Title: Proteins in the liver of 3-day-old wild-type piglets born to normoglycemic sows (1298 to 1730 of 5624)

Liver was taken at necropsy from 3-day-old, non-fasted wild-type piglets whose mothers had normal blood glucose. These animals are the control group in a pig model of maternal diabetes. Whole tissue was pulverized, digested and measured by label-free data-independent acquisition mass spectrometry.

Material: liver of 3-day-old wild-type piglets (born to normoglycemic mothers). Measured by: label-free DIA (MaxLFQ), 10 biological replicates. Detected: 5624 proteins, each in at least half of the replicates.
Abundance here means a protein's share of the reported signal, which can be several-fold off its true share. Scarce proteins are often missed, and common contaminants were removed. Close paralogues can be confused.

Rank	Gene	Description	Amount (ppm)
1298	PSMB3	Proteasome subunit beta	120
1299	NDUFB2	Complex I-AGGG	120
1300	TTC38	Tetratricopeptide repeat protein 38	120
1301	REXO2	Oligoribonuclease, mitochondrial	120
1302	PFDN2	Prefoldin subunit 2	120
1303	PRKAR2A	cAMP-dependent protein kinase type II-alpha regulatory subunit	120
1304	DIABLO	Diablo homolog, mitochondrial	120
1305	SOAT2	O-acyltransferase	110
1306	GRB2	Growth factor receptor bound protein 2	110
1307	TSN	Component 3 of promoter of RISC	110
1308	UBE2L3	UBC core domain-containing protein	110
1309	HNRNPH2	Heterogeneous nuclear ribonucleoprotein H2	110
1310	LSM2	U6 snRNA-associated Sm-like protein LSm2	110
1311	DSTN	Destrin	110
1312	NASP	Nuclear autoantigenic sperm protein	110
1313	MARS1	Methionine--tRNA ligase, cytoplasmic	110
1314	COX7A2L	Cytochrome c oxidase subunit 7A2 like	110
1315	SH3GL1	SH3 domain containing GRB2 like 1, endophilin A2	110
1316	PSMD9	26S proteasome non-ATPase regulatory subunit 9	110
1317	SUCLA2	Succinate--CoA ligase [ADP-forming] subunit beta, mitochondrial	110
1318	MTR	Methionine synthase	110
1319	CRKL	CRK like proto-oncogene, adaptor protein	110
1320	SARNP	SAP domain-containing ribonucleoprotein	110
1321	FCGRT	Fc fragment of IgG receptor and transporter	110
1322	CFH	Uncharacterized protein	110
1323	ACBD5	Acyl-CoA-binding domain-containing protein 5	110
1324	DHODH	Dihydroorotate dehydrogenase (quinone), mitochondrial	110
1325	RBM25	Uncharacterized protein	110
1326	RSC1A1	Regulatory solute carrier protein family 1 member 1	110
1327	UBQLN1	Ubiquilin 1	110
1328	FARSB	Phenylalanyl-tRNA synthetase beta subunit	110
1329	DNAJA3	Uncharacterized protein	110
1330	PREB	Prolactin regulatory element binding	110
1331	COL6A2	Collagen type VI alpha 2 chain	110
1332	MACROD1	Mono-ADP ribosylhydrolase 1	110
1333	TM9SF2	Transmembrane 9 superfamily member	110
1334	API5	Apoptosis inhibitor 5	110
1335	ANXA11	Annexin	110
1336	LARS1	Leucyl-tRNA synthetase	110
1337	G6PD	Glucose-6-phosphate 1-dehydrogenase	110
1338	CREG1	Cellular repressor of E1A stimulated genes 1	110
1339	MAT2B	Methionine adenosyltransferase 2 subunit beta	110
1340	MVP	Major vault protein	110
1341	MCCC2	Methylcrotonoyl-CoA carboxylase 2	110
1342	MMUT	Methylmalonyl-CoA mutase, mitochondrial	110
1343	MYLK	Myosin light chain kinase, smooth muscle	110
1344	ISOC1	Isochorismatase domain containing 1	110
1345	SNX5	PX domain-containing protein	110
1346	GDI1	Rab GDP dissociation inhibitor	110
1347	NUDT21	Cleavage and polyadenylation specificity factor subunit 5	110
1348	CARS1	Cysteinyl-tRNA synthetase	110
1349	PDCD6IP	BRO1 domain-containing protein	110
1350	ADPRS	ADP-ribosylserine hydrolase	110
1351	FMO3	Dimethylaniline monooxygenase	110
1352	DYNLL2	Dynein light chain	110
1353	CTNNB1	Catenin beta 1	110
1354	RNASET2	Ribonuclease T2	110
1355	UPF1	UPF1 RNA helicase and ATPase	110
1356	HPX	Hemopexin	110
1357	PLPBP	Pyridoxal phosphate homeostasis protein	110
1358	FNDC3A	Fibronectin type III domain containing 3A	110
1359	PLGRKT	Plasminogen receptor with a C-terminal lysine	110
1360	XDH	Xanthine dehydrogenase	110
1361	DDRGK1	DDRGK domain-containing protein 1	110
1362	CTSA	Carboxypeptidase	110
1363	TPP2	Tripeptidyl-peptidase 2	110
1364	HEXB	Beta-hexosaminidase subunit beta	110
1365	GATM	Glycine amidinotransferase, mitochondrial	110
1366	H1-4	H1.4 linker histone, cluster member	110
1367	FADS6	Fatty acid desaturase 6	110
1368	LOC100518644	Glycine N-acyltransferase-like protein	110
1369	CTSH	Pro-cathepsin H	110
1370	OSBPL1A	Oxysterol-binding protein	110
1371	UCHL3	Ubiquitin carboxyl-terminal hydrolase isozyme L3	110
1372	NOP58	NOP58 ribonucleoprotein	110
1373	CLEC4G	C-type lectin domain family 4 member G	110
1374	TWF1	Twinfilin actin binding protein 1	110
1375	OSTF1	Osteoclast-stimulating factor 1	110
1376	PHPT1	14 kDa phosphohistidine phosphatase	110
1377	TRA2B	Transformer 2 beta homolog	110
1378	SERPINB6	Serpin family B member 6	110
1379	TBL2	Transducin beta like 2	110
1380	PTS	6-pyruvoyl tetrahydrobiopterin synthase	100
1381	MGMT	6-O-methylguanine-DNA methyltransferase	100
1382	XPO1	Exportin 1	100
1383	RNPS1	RNA-binding protein with serine-rich domain 1	100
1384	SPRYD4	SPRY domain-containing protein 4	100
1385	CP	Uncharacterized protein	100
1386	CSDE1	Cold shock domain containing E1	100
1387	BUB3	BUB3 mitotic checkpoint protein	100
1388	HNRNPUL2	Heterogeneous nuclear ribonucleoprotein U like 2	100
1389	EDF1	Endothelial differentiation related factor 1	100
1390	LAMTOR3	Late endosomal/lysosomal adaptor and MAPK and MTOR activator 3	100
1391	PUF60	60 kDa poly(U)-binding-splicing factor	100
1392	HAO2	Hydroxyacid oxidase 2	100
1393	ZYX	Zyxin	100
1394	S100A9	S100 calcium binding protein A9	100
1395	TMEM214	Transmembrane protein 214	100
1396	OCIAD2	OCIA domain containing 2	100
1397	PLAA	Phospholipase A2 activating protein	100
1398	PICALM	Phosphatidylinositol binding clathrin assembly protein	100
1399	TMLHE	Epsilon-trimethyllysine 2-oxoglutarate dioxygenase	100
1400	MIOX	Inositol oxygenase	100
1401	PAPSS2	3'-phosphoadenosine-5'-phosphosulfate synthase	100
1402	LOC110258364	LIM zinc-binding domain-containing protein	100
1403	UGGT1	UDP-glucose glycoprotein glucosyltransferase 1	100
1404	BCL2L13	BCL2 like 13	100
1405	ACLY	ATP-citrate synthase	100
1406	PITPNB	Uncharacterized protein	100
1407	LOC110257570	TRPM8 channel-associated factor 2 isoform X1	100
1408	RRAGC	Ras-related GTP-binding protein	100
1409	RUVBL2	RuvB-like helicase	100
1410	DAO	D-amino-acid oxidase	100
1411	ERO1A	ERO1-like protein alpha	100
1412	RPE	Ribulose-phosphate 3-epimerase	100
1413	RUVBL1	RuvB-like helicase	100
1414	PSMD12	26S proteasome non-ATPase regulatory subunit 12	100
1415	EIF5B	Eukaryotic translation initiation factor 5B	100
1416	TARDBP	TAR DNA-binding protein 43	100
1417	TIPRL	TIP41-like protein	100
1418	SEC63	J domain-containing protein	100
1419	COPS3	COP9 signalosome complex subunit 3	100
1420	CTTN	Cortactin	100
1421	SERPING1	Serpin family G member 1	100
1422	AP1G1	AP-1 complex subunit gamma	100
1423	PAK2	Non-specific serine/threonine protein kinase	100
1424	TPD52	Tumor protein D52	100
1425	IPO7	Importin-7	100
1426	RRM1	Ribonucleoside-diphosphate reductase	100
1427	CELF1	CUGBP Elav-like family member 1	100
1428	PMPCA	Alpha-MPP	100
1429	CDH1	Cadherin-1	100
1430	HSPH1	Heat shock 110 kDa protein	100
1431	TMEM33	Transmembrane protein 33	100
1432	SBDS	Ribosome maturation protein SBDS	99
1433	IPO5	Importin 5	99
1434	S100A11	Protein S100-A11	99
1435	MAP2K1	Dual specificity mitogen-activated protein kinase kinase 1	99
1436	IGBP1	Uncharacterized protein	99
1437	CNN3	Calponin	99
1438	LMF2	Lipase maturation factor	99
1439	LIPA	Lipase	99
1440	LOC100622780	Thymopoietin	99
1441	MAOA	Amine oxidase [flavin-containing] A	99
1442	SRRT	Arsenite-resistance protein 2	99
1443	COPS4	COP9 signalosome complex subunit 4	98
1444	PSMD6	26S proteasome non-ATPase regulatory subunit 6	98
1445	RER1	Protein RER1	98
1446	LTF	Lactotransferrin	98
1447	ARL8B	Uncharacterized protein	98
1448	GLG1	Golgi apparatus protein 1	98
1449	PMPCB	Mitochondrial-processing peptidase subunit beta	98
1450	VDAC3	Non-selective voltage-gated ion channel VDAC3	97
1451	PARP1	Poly [ADP-ribose] polymerase	97
1452	LOC100520329	Amine oxidase	97
1453	ATAD1	ATPase family AAA domain containing 1	97
1454	SCO1	Synthesis of cytochrome C oxidase 1	97
1455	EVA1A	Eva-1 homolog A, regulator of programmed cell death	97
1456	USP14	Ubiquitin carboxyl-terminal hydrolase	96
1457	EHD1	EH domain containing 1	96
1458	VTA1	Vesicle trafficking 1	96
1459	HMGB3	High mobility group protein B3 isoform b	95
1460	SEPTIN11	Septin	95
1461	MCFD2	EF-hand domain-containing protein	95
1462	OXSR1	Serine/threonine-protein kinase OSR1	95
1463	MCM5	DNA replication licensing factor MCM5	95
1464	A1BG	Alpha-1B-glycoprotein	95
1465	STAU1	Staufen double-stranded RNA binding protein 1	95
1466	SLC25A21	Solute carrier family 25 member 21	95
1467	SRSF4	PKS_ER domain-containing protein	95
1468	GCN1	GCN1 activator of EIF2AK4	94
1469	NDUFA6	Complex I-B14	94
1470	RAB5C	RAB5C, member RAS oncogene family	94
1471	SSBP1	Single-stranded DNA-binding protein	94
1472	FBLN1	Fibulin-1	94
1473	CROT	Carnitine O-octanoyltransferase	94
1474	SUGT1	SGT1 homolog, MIS12 kinetochore complex assembly cochaperone	94
1475	PPP5C	Serine/threonine-protein phosphatase	94
1476	RWDD1	DFRP_C domain-containing protein	94
1477	STX12	Syntaxin 12	94
1478	CBR3	Carbonyl reductase 3	93
1479	ABAT	4-aminobutyrate aminotransferase, mitochondrial	93
1480	PTRH2	Aminoacyl-tRNA hydrolase	93
1481	ADCY3	Adenylate cyclase 3	93
1482	SF3B1	Splicing factor 3B subunit 1 isoform 1	93
1483	PRCP	Prolylcarboxypeptidase	93
1484	SEPTIN8	Septin-8	93
1485	LSM4	U6 snRNA-associated Sm-like protein LSm4	93
1486	SAFB	Scaffold attachment factor B	93
1487	UCHL5	Ubiquitin carboxyl-terminal hydrolase isozyme L5	92
1488	VPS25	ESCRT-II complex subunit VPS25	92
1489	PAFAH1B1	Platelet-activating factor acetylhydrolase IB subunit alpha	92
1490	SCRN2	Secernin 2	92
1491	FGD4	Dynamin GTPase	92
1492	NUP93	Nuclear pore complex protein Nup93	92
1493	LOC100515394	UDP-glucuronosyltransferase	92
1494	GAS2	Growth arrest specific 2	92
1495	NADSYN1	Glutamine-dependent NAD(+) synthetase	92
1496	ITIH1	Inter-alpha-trypsin inhibitor heavy chain H1	92
1497	LOC106504545	SERPIN domain-containing protein	92
1498	CTSL	Procathepsin L	92
1499	NUDCD2	NudC domain containing 2	91
1500	PDHX	Dihydrolipoamide acetyltransferase component of pyruvate dehydrogenase complex	91
1501	ANKFY1	Ankyrin repeat and FYVE domain containing 1	91
1502	LOC100515185	Uncharacterized protein	91
1503	PRKAR1A	cAMP-dependent protein kinase type I-alpha regulatory subunit	91
1504	GULO	L-gulonolactone oxidase	91
1505	ASPH	Aspartate beta-hydroxylase	91
1506	HARS1	Histidine--tRNA ligase, cytoplasmic	91
1507	PDCD6	Programmed cell death 6	91
1508	TXNRD2	Thioredoxin-disulfide reductase	91
1509	SAP18	18 kDa Sin3-associated polypeptide	91
1510	TMEM263	Transmembrane protein 263	91
1511	HAT1	Histone acetyltransferase type B catalytic subunit	91
1512	EFTUD2	116 kDa U5 small nuclear ribonucleoprotein component	90
1513	MYO1C	Myosin IC	90
1514	GRPEL1	GrpE protein homolog	90
1515	DAB2	DAB adaptor protein 2	90
1516	SAT2	Thialysine N-epsilon-acetyltransferase	90
1517	CRIP2	Uncharacterized protein	90
1518	ENOSF1	L-fuconate dehydratase	90
1519	PSPC1	Paraspeckle component 1	90
1520	EHD3	EH domain containing 3	90
1521	CPNE3	Copine 3	90
1522	GMFB	Glia maturation factor	90
1523	RALY	RALY heterogeneous nuclear ribonucleoprotein	90
1524	SCAMP2	Secretory carrier-associated membrane protein	89
1525	SURF1	SURF1-like protein	89
1526	CNPY3	Protein canopy homolog 3	89
1527	NSF	Vesicle-fusing ATPase	89
1528	PRKAA1	5'-AMP-activated protein kinase catalytic subunit alpha-1	89
1529	CBS	Cystathionine beta-synthase	89
1530	RCC2	Regulator of chromosome condensation 2	89
1531	ALYREF	Aly/REF export factor	89
1532	ARPC1B	Actin-related protein 2/3 complex subunit	89
1533	ASAH1	N-acylsphingosine amidohydrolase 1	89
1534	TPMT	Thiopurine S-methyltransferase	88
1535	SON	SON DNA and RNA binding protein	88
1536	BCLAF1	BCL2 associated transcription factor 1	88
1537	PPP3CA	Serine/threonine-protein phosphatase	88
1538	HKDC1	Hexokinase	88
1539	SF3B2	Splicing factor 3B subunit 2	88
1540	TNPO1	Transportin 1	88
1541	CASP6	Caspase 6	88
1542	DNM2	Dynamin GTPase	88
1543	COPS8	COP9 signalosome subunit 8	88
1544	MCU	Calcium uniporter protein	88
1545	ASMTL	Acetylserotonin O-methyltransferase like	88
1546	SLC26A1	Sulfate anion transporter 1	88
1547	DPP7	Dipeptidyl peptidase 7	88
1548	SEPHS1	Selenide, water dikinase	87
1549	MAGT1	Dolichyl-diphosphooligosaccharide--protein glycosyltransferase subunit MAGT1	87
1550	DHRS7B	Dehydrogenase/reductase 7B	87
1551	STRBP	Spermatid perinuclear RNA-binding protein	87
1552	RHOG	Ras homolog family member G	87
1553	SMARCB1	SWI/SNF related, matrix associated, actin dependent regulator of chromatin, subfamily b, member 1	87
1554	DNAJA1	DnaJ homolog subfamily A member 1 isoform 1	87
1555	GSPT1	Eukaryotic peptide chain release factor GTP-binding subunit ERF3A isoform 1	87
1556	SLIRP	SRA stem-loop interacting RNA binding protein	87
1557	ALDH1B1	Aldehyde dehydrogenase 1 family member B1	87
1558	SMS	Spermine synthase isoform X1	87
1559	GTF2I	General transcription factor IIi	87
1560	C10H9orf64	Queuosine salvage protein	86
1561	SNX6	Sorting nexin	86
1562	PPP1R1A	Protein phosphatase 1 regulatory inhibitor subunit 1A	86
1563	APOOL	MICOS complex subunit	86
1564	RAB1A	Ras-related protein Rab-1A	86
1565	MCM7	DNA replication licensing factor MCM7	86
1566	OGN	Mimecan	86
1567	LSM8	U6 snRNA-associated Sm-like protein LSm8	86
1568	TIMM8B	Mitochondrial import inner membrane translocase subunit	85
1569	IQGAP1	Uncharacterized protein	85
1570	HSBP1	Heat shock factor binding protein 1	85
1571	ACSF3	Acyl-CoA synthetase family member 3	85
1572	TOLLIP	Toll interacting protein	85
1573	STRAP	Serine-threonine kinase receptor-associated protein	85
1574	CHMP2A	Charged multivesicular body protein 2A	84
1575	SMC1A	Structural maintenance of chromosomes protein	84
1576	PPIL1	Peptidyl-prolyl cis-trans isomerase	84
1577	MAPRE1	APC-binding protein EB1	84
1578	FAHD1	Fumarylacetoacetate hydrolase domain containing 1	84
1579	PRXL2A	Peroxiredoxin-like 2 activated in M-CSF stimulated monocytes	84
1580	HACD3	Very-long-chain (3R)-3-hydroxyacyl-CoA dehydratase	84
1581	CYP2D6	Cytochrome P450	84
1582	XPNPEP1	X-prolyl aminopeptidase (Aminopeptidase P) 1, soluble	84
1583	SLC45A2	Membrane-associated transporter protein	84
1584	CD47	Leukocyte surface antigen CD47	84
1585	XPO7	Exportin 7	84
1586	ILK	59 kDa serine/threonine-protein kinase	84
1587	SEPSECS	O-phosphoseryl-tRNA(Sec) selenium transferase	84
1588	SAE1	SUMO1 activating enzyme subunit 1	84
1589	CBR4	Carbonyl reductase 4	84
1590	LSM6	LSM6 homolog, U6 small nuclear RNA and mRNA degradation associated	84
1591	CYB5R1	Cytochrome-b5 reductase	84
1592	CFI	Complement factor I isoform 1 preproprotein	84
1593	LAMP1	Lysosomal associated membrane protein 1	84
1594	STEAP3	STEAP3 metalloreductase	83
1595	CYP7B1	Uncharacterized protein	83
1596	NUMB	Protein numb homolog	83
1597	HSPA13	Heat shock 70 kDa protein 13	83
1598	SLCO2B1	Solute carrier organic anion transporter family member	83
1599	RAB4A	Ras-related protein Rab-4	83
1600	SULT1E1	Sulfotransferase	83
1601	GSDMD	Gasdermin D	83
1602	METAP2	Methionine aminopeptidase 2	83
1603	COPS6	COP9 signalosome complex subunit 6	82
1604	NMT1	Glycylpeptide N-tetradecanoyltransferase	82
1605	FAAH	Fatty-acid amide hydrolase 1	82
1606	ATP5PF	ATP synthase peripheral stalk subunit F6, mitochondrial	82
1607	YAP1	Yes1 associated transcriptional regulator	82
1608	EMD	Emerin	82
1609	NCSTN	Nicastrin	81
1610	HCLS1	Hematopoietic cell-specific Lyn substrate 1	81
1611	LOC100624788	UDPGT domain-containing protein	81
1612	MT-ND5	NADH-ubiquinone oxidoreductase chain 5	81
1613	FADD	FAS-associated death domain protein	81
1614	IST1	IST1 homolog	81
1615	F9	Coagulation factor IX	81
1616	COA6	Uncharacterized protein	81
1617	RBBP7	RB binding protein 7, chromatin remodeling factor	81
1618	TNPO3	Transportin 3	81
1619	SRP72	Signal recognition particle subunit SRP72	81
1620	SERHL2	AB hydrolase-1 domain-containing protein	81
1621	ARHGDIB	Rho GDP dissociation inhibitor beta	80
1622	SELENOO	Selenoprotein O	80
1623	RBM8A	RNA-binding protein 8A	80
1624	TOP1	DNA topoisomerase I	80
1625	NAGLU	N-acetyl-alpha-glucosaminidase	80
1626	RNPEP	Aminopeptidase B isoform a	80
1627	AP3B1	AP-3 complex subunit beta	80
1628	TMEM109	Transmembrane protein 109	80
1629	CISD2	CDGSH iron sulfur domain 2	80
1630	DPM1	Dolichol-phosphate mannosyltransferase subunit 1	80
1631	PFDN1	Prefoldin subunit 1	80
1632	TSNAX	Uncharacterized protein	80
1633	LIMA1	LIM domain and actin-binding protein 1	80
1634	SIPA1	Signal-induced proliferation-associated 1	79
1635	PYGM	Alpha-1,4 glucan phosphorylase	79
1636	SEL1L	SEL1L adaptor subunit of ERAD E3 ubiquitin ligase	79
1637	FAM120A	Constitutive coactivator of PPAR-gamma-like protein 1 isoform b	79
1638	MRPS36	28S ribosomal protein S36, mitochondrial	79
1639	CLYBL	Citramalyl-CoA lyase	79
1640	HNRNPA0	Uncharacterized protein	79
1641	ACBD3	Acyl-CoA binding domain containing 3	79
1642	UAP1	UDP-N-acetylglucosamine pyrophosphorylase 1	79
1643	CLPX	ATP-dependent Clp protease ATP-binding subunit clpX-like, mitochondrial	79
1644	PLD3	Phospholipase D family member 3	79
1645	DYNC1LI1	Dynein light intermediate chain	79
1646	FBN2	Fibrillin 2	79
1647	AOAH	Acyloxyacyl hydrolase	79
1648	CRABP1	Cellular retinoic acid-binding protein 1	79
1649	LAMTOR2	Late endosomal/lysosomal adaptor, MAPK and MTOR activator 2	79
1650	GPS1	G protein pathway suppressor 1	79
1651	RPL22L1	Uncharacterized protein	78
1652	PDCD4	Programmed cell death protein 4	78
1653	NAT10	RNA cytidine acetyltransferase	78
1654	HP1BP3	Heterochromatin protein 1-binding protein 3	78
1655	MIX23	Coiled-coil domain-containing protein 58	78
1656	NUDT2	Bis(5'-nucleosyl)-tetraphosphatase [asymmetrical]	78
1657	PRPSAP2	Phosphoribosyl pyrophosphate synthase-associated protein 2 isoform 1	78
1658	PEA15	15 kDa phosphoprotein enriched in astrocytes	78
1659	CSNK2B	Casein kinase II subunit beta	78
1660	C1QC	Complement C1q C chain	78
1661	DDC	Aromatic-L-amino-acid decarboxylase	78
1662	BCO1	Beta-carotene oxygenase 1	78
1663	GLA	Alpha-galactosidase	78
1664	CTSS	Cathepsin S	78
1665	FCSK	Fucose kinase	78
1666	RETN	Resistin	78
1667	GCLC	Glutamate--cysteine ligase	78
1668	XRCC5	X-ray repair cross complementing 5	78
1669	HDHD3	Haloacid dehalogenase-like hydrolase domain-containing protein 3	78
1670	VSNL1	Visinin-like protein 1	77
1671	LOC110256441	Protegrin 4	77
1672	CHORDC1	Cysteine and histidine-rich domain-containing protein 1	77
1673	RBP1	FABP domain-containing protein	77
1674	HMOX2	Heme oxygenase (biliverdin-producing)	77
1675	AFDN	Afadin, adherens junction formation factor	77
1676	CHCHD4	Mitochondrial intermembrane space import and assembly protein 40 isoform 1	77
1677	PEX19	Peroxin-19	77
1678	UBE2I	UBC core domain-containing protein	77
1679	LOC110255172	Uncharacterized protein	77
1680	SNRPA	U1 small nuclear ribonucleoprotein A	77
1681	CLPTM1	CLPTM1 regulator of GABA type A receptor forward trafficking	77
1682	EIF4G2	Eukaryotic translation initiation factor 4 gamma 2	77
1683	CCDC47	Coiled-coil domain-containing protein 47	77
1684	OLFML3	Olfactomedin-like protein 3	77
1685	STIM1	Stromal interaction molecule 1	77
1686	SPARC	SPARC	77
1687	DYNLRB1	Dynein light chain roadblock	77
1688	TIMM10	Translocase of inner mitochondrial membrane 10	77
1689	EML4	EMAP like 4	76
1690	RETSAT	All-trans-retinol 13,14-reductase	76
1691	STAB1	Stabilin 1	76
1692	HSPB6	Heat shock protein family B (small) member 6	76
1693	TMED4	Transmembrane p24 trafficking protein 4	76
1694	EIF2B4	Eukaryotic translation initiation factor 2B subunit delta	76
1695	PNPT1	Polynucleotide phosphorylase 1	76
1696	NAGK	GlcNAc kinase	76
1697	TMCO1	Calcium load-activated calcium channel	76
1698	PGP	Phosphoglycolate phosphatase	76
1699	RCC1	Regulator of chromosome condensation 1	76
1700	KIF5B	Kinesin-like protein	76
1701	SEC16A	Protein transport protein sec16	76
1702	SMIM20	Small integral membrane protein 20	76
1703	ALG5	Dolichyl-phosphate beta-glucosyltransferase	75
1704	COL4A2	Collagen type IV alpha 2 chain	75
1705	MCM3	DNA replication licensing factor MCM3	75
1706	APOH	Apolipoprotein H	75
1707	BGN	Biglycan	75
1708	F10	Uncharacterized protein	75
1709	XYLB	Xylulose kinase	75
1710	TIMM44	Translocase of inner mitochondrial membrane 44	75
1711	SERPIND1	Serpin family D member 1	75
1712	SNTB1	Syntrophin beta 1	75
1713	MOCS2	Molybdopterin synthase catalytic subunit	75
1714	TXNRD1	Thioredoxin reductase 1, cytoplasmic	75
1715	NDUFB7	Complex I-B18	75
1716	LYPLA2	Acyl-protein thioesterase 2 isoform X3	75
1717	RPS6KA3	Ribosomal protein S6 kinase	75
1718	CTBP1	C-terminal binding protein 1	74
1719	MAN2A1	Alpha-mannosidase	74
1720	PPL	Periplakin	74
1721	BTF3	Transcription factor BTF3	74
1722	PAFAH1B3	Platelet activating factor acetylhydrolase 1b catalytic subunit 3	74
1723	IGF2R	Insulin like growth factor 2 receptor	74
1724	UBFD1	Ubiquitin family domain containing 1	74
1725	MPDU1	Mannose-P-dolichol utilization defect 1 protein	74
1726	SNAP23	Synaptosomal-associated protein	74
1727	NCBP1	Nuclear cap binding protein subunit 1	74
1728	SNRNP40	Small nuclear ribonucleoprotein U5 subunit 40	74
1729	OIT3	Oncoprotein induced transcript 3	74
1730	STAT2	Signal transducer and activator of transcription 2	74